## Alpha-2-macroglobulin (EGM_02953) in Macaca fascicularis

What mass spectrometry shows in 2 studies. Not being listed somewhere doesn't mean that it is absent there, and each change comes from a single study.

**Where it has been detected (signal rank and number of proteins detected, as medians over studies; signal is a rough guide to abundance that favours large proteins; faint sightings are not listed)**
spinal cord: #270 of 5200 (1 study)
liver: #380 of 4300 (1 study)
cerebral cortex: #860 of 5300 (1 study)